Title: Cavia porcellus CTNNB1, Uncharacterized protein

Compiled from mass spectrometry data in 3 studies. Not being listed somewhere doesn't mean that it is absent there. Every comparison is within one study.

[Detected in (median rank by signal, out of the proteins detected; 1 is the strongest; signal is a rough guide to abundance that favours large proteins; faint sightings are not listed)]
  choroid	#200 of 6700 (1 study)
  retina	#240 of 6600 (1 study)
  sclera	#340 of 6100 (1 study)
  cochlea	#520 of 1300 (1 study)

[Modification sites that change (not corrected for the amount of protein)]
  S552 phosphorylation (XP_003477049.1): SB p38 inhibitor treatment vs no inhibitor, both in aortic constriction plus isoproterenol heart failure [left ventricle free wall of guinea pig hearts]: 1.4-fold lower (n=4)